# A-kinase anchor protein 4 (AKAP4), Homo sapiens [Q5JQC9]

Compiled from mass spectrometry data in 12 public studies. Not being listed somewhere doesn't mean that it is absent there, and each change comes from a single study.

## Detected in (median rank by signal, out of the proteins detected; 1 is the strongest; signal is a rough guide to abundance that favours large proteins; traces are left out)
* sperm: #1 of 2600 (9 studies, middle half 1 to 2)
* semen: #100 of 1300 (2 studies, 43 to 160)
* seminal plasma: #100 of 780 (1 study)
* testis: #430 of 3900 (2 studies, 120 to 740)

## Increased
* Sertoli cell only syndrome vs hypospermatogenesis, in formalin-fixed paraffin-embedded testis biopsies from men with azoospermia: 1.6× (n=9)